# Akkermansia muciniphila lepA (Elongation factor 4) [B2UQX7]

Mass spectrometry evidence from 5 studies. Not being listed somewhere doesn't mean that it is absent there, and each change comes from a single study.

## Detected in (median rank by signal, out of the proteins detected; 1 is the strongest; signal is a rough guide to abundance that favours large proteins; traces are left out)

- cultured cells; #500 of 1400 (4 studies, 320 to 560)

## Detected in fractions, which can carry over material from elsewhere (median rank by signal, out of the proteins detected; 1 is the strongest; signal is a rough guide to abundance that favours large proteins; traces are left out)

- cultured cells, extracellular vesicles; #310 of 1200 (1 study)

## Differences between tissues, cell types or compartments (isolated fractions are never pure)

- extracellular vesicles vs EV-free supernatant [secreted fractions of Akkermansia muciniphila culture medium]: 7.1x higher (n=3)